## Saccharomyces cerevisiae PGA2, Processing of GAS1 and ALP protein 2

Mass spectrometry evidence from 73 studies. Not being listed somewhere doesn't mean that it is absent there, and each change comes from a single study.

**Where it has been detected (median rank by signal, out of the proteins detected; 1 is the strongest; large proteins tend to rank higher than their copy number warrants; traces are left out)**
- cultured cells	#1300 of 3400 (58 studies, middle half 1000 to 1600)
- meiotic cells	#1200 of 2600 (1 study)
- colonies	#1200 of 2500 (1 study)

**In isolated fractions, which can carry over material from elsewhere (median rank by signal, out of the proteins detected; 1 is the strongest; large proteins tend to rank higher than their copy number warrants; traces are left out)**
- cultured cells, 6,000 g pellet	#230 of 4000 (1 study)
- cultured cells, vacuolar membrane	#190 of 2600 (1 study)
- cultured cells, 1,000 g pellet	#340 of 3900 (1 study)
- cultured cells, 12,000 g pellet	#340 of 3600 (1 study)
- cultured cells, 3,000 g pellet	#360 of 3900 (1 study)
- cultured cells, ER membranes, Rtn1 immunoisolation	#240 of 1600 (1 study)
- cultured cells, mitochondria	#450 of 3500 (2 studies, 450 to 460)
- cultured cells, nucleus	#510 of 3400 (2 studies, 340 to 680)
- cultured cells, ER membranes, Elo3 immunoisolation	#420 of 2100 (1 study)
- cultured cells, vacuoles	#440 of 2000 (2 studies, 330 to 540)
- cultured cells, insoluble fraction	#600 of 2800 (1 study)
- cultured cells, 24,000 g pellet	#850 of 3400 (1 study)
- cultured cells, carbonate-washed membranes	#830 of 2900 (1 study)

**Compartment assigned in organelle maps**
- endoplasmic reticulum	yeast cells

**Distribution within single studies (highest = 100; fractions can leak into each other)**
- fractions of cultured cells: ER membranes, Rtn1 immunoisolation 100, carbonate-washed membranes 18, crude membranes 6, whole 3
- fractions of cultured cells: 6,000 g pellet 100, 3,000 g pellet 78, 1,000 g pellet 73, 12,000 g pellet 49, down to 78,000 g pellet 1

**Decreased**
- wild-type Saccharomyces cerevisiae cells grown in SCD medium; rpn4 deletion vs wild type, both untreated: 1.9× (n=4)
- chromatin fraction of alpha-factor G1-arrested Saccharomyces cerevisiae cells; Zeocin vs untreated, in wild-type cells: 1.4× (n=3)
- Saccharomyces cerevisiae cells; 42 °C for 60 min vs 25 °C, Hsf1-depleted Msn2/4-deleted cells: 1.9× (n=3)
- Saccharomyces cerevisiae cells; 37 °C for 60 min vs 25 °C, Hsf1-depleted Msn2/4-deleted cells: 1.8× (n=3)
- clarified lysate of Saccharomyces cerevisiae BY4742 cells from log-phase culture; desiccated and rehydrated soluble fraction vs total lysate: 2.5× (n=3)

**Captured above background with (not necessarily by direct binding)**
- anti-ALFA pull-downs from Saccharomyces cerevisiae cells; ALFA-tagged Lcb1 pull-down vs untagged control pull-down: 4.5× (n=3)
- anti-ALFA pull-downs from Saccharomyces cerevisiae cells; ALFA-tagged Lcb1 lacking transmembrane helix 1 pull-down vs untagged control pull-down: 2.4× (n=3)

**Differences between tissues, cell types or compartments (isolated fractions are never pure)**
- Saccharomyces cerevisiae cells expressing Elo3 bait grown in SCD complete medium; Elo3-isolated ER membranes vs whole cell lysate: 24× higher (n=3)
- Saccharomyces cerevisiae cells expressing Rtn1 bait grown in SCD complete medium; Rtn1-isolated ER membranes vs whole cell lysate: 16× higher (n=3)

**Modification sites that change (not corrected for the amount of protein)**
- S83 phosphorylation (P53903): Saccharomyces cerevisiae wild-type cells grown in synthetic dextrose complete medium; nitrogen starvation vs exponential growth, wild type: 1.6× higher (n=6)